Mus musculus LC – MAb 110 light chain [A0A0F7R5U8]

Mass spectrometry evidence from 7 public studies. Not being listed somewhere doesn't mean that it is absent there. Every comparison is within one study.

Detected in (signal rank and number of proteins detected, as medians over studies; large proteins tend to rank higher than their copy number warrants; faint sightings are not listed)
- feces (microbial community with Mus musculus)	rank 94 of 680 (3 studies, 54 to 140)
- feces	rank 51 of 140 (1 study)
- tendon	rank 780 of 2300 (1 study)
- aortic arch	rank 1000 of 1700 (1 study)
- prefrontal cortex	rank 2600 of 6200 (1 study)

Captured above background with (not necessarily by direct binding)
- immunoprecipitates from wild-type E16.5 foetal testes of mice; anti-TPR IP vs control rabbit serum IP: 3× (n=3)